GMPPA GDP-mannose pyrophosphorylase A, Equus caballus

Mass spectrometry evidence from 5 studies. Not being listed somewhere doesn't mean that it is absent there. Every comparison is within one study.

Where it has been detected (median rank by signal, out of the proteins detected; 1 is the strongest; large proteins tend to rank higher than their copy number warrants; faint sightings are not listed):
myofibroblasts  #1100 of 3200 (1 study)
articular cartilage  #1200 of 3000 (1 study)
left atrium  #1500 of 3100 (3 studies, 960 to 2800)
right atrium  #1800 of 3900 (2 studies, 830 to 2700)
left ventricle  #1800 of 3600 (2 studies, 880 to 2800)
right ventricle  #2800 of 4600 (1 study)